Slc4a1 (Band 3 anion transport protein), Rattus norvegicus [P23562]

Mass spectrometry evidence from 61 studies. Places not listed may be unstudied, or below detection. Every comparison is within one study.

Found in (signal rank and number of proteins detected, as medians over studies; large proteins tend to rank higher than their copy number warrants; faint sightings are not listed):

blood  #2 of 1400 (1 study)
cochlea  #61 of 2000 (1 study)
primitive heart tube  #150 of 7100 (1 study)
right atrium  #180 of 5700 (1 study)
heart primordium  #220 of 7200 (1 study)
left atrium  #260 of 5600 (1 study)
biotube graft  #140 of 1600 (1 study)
lung  #250 of 5100 (3 studies, 140 to 570)
spleen  #190 of 2600 (1 study)
left ventricle  #340 of 5400 (1 study)
right ventricle  #440 of 5300 (1 study)
cerebellum molecular layer  #620 of 5100 (1 study)
skin  #250 of 780 (1 study)
glomerulus  #710 of 6200 (1 study)
heart ventricle  #420 of 2100 (1 study)
heart  #580 of 4000 (11 studies, middle half 440 to 680)
heart left ventricle  #580 of 3300 (5 studies, 310 to 950)
cerebellar white matter  #720 of 4900 (1 study)
prostate  #840 of 3900 (1 study)
liver  #850 of 3300 (12 studies, middle half 650 to 1200)
kidney  #1200 of 4000 (6 studies, 880 to 2500)
neurointermediate lobe of pituitary  #1700 of 7400 (2 studies, 1100 to 2400)
submandibular gland  #1400 of 4700 (1 study)
testis  #1100 of 2900 (2 studies, 1000 to 1300)
thymus  #1500 of 3800 (1 study)
kidney tubules  #2000 of 5900 (1 study)
colon  #1200 of 1800 (1 study)
lateral septum  #1700 of 3800 (1 study)
frontal cortex  #2300 of 6700 (1 study)
brain  #1600 of 3300 (8 studies, middle half 1300 to 1900)
skeletal muscle  #1600 of 2600 (2 studies, 870 to 2300)
trigeminal ganglion  #2300 of 4800 (1 study)
hippocampus  #2400 of 4400 (3 studies, 2000 to 3000)
medial amygdala  #2500 of 4500 (1 study)
spinal cord  #2700 of 5500 (4 studies, 1700 to 4100)

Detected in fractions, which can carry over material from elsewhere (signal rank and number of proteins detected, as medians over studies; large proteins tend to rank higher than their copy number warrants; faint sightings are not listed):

right ventricle, mitochondria  #140 of 2500 (1 study)
liver, microsomes  #1200 of 5400 (1 study)
frontal cortex, synaptosomes  #1400 of 6700 (1 study)

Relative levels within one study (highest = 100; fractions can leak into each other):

spleen 100, lung 82, heart 69, kidney 15, down to brain 8
lung 100, kidney 9, skeletal muscle 4, testis 1
microvascular fragment spheroids 100, angiotumoroids 5

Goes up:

angiotumoroid (tumor cells plus microvascular fragments) vs tumor cell spheroid, in angiotumoroids of primary rat breast tumor cells co-cultured with adipose-derived microvascular fragments in low-attachment culture vs spheroids of primary rat breast tumor cells grown in low-attachment culture: quantified only in Angiotumoroid (n=4)
4 h after 13.5 min ischemia-reperfusion vs early time point, without preconditioning, in left ventricular myocardium of adult male Sprague-Dawley rats: 2.3× (n=8)
3 h after oleic acid vs before treatment, in lung tissue of rats: 2× (n=3)
spinal cord injury vs sham-operated control, in T10 spinal cord tissue of adult female rats: 22× (n=3)
cryoapplication spinal cord injury site vs intact (15 h), in spinal cord of adult Sprague-Dawley rats: 2.8× (n=2)

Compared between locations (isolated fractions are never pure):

defect callus with scaffold vs contralateral bone, diabetic rats, 21 days, in femoral bone tissue of rats: 1.6× lower (n=4)
kidney vs lung, in Rattus norvegicus: 5.1× lower (n=8, technical repeats)
tubules vs glomeruli, after ex vivo perifusion, in Rattus norvegicus: 5.8× lower (n=3)
lung vs kidney, in Rattus norvegicus: 9.8× higher (n=4)
skeletal muscle vs liver, both fresh frozen, in Rattus norvegicus: 4.2× lower (n=4)
skeletal muscle vs heart, in Rattus norvegicus: 4× lower (n=8, technical repeats)
leg muscle vs kidney, in Rattus norvegicus: 2.3× lower (n=4)
testis vs liver, both fresh frozen, in Rattus norvegicus: 2.1× lower (n=4)
testis vs kidney, in Rattus norvegicus: 6.6× lower (n=4)
testis vs liver, in Rattus norvegicus: 2.9× lower (n=3)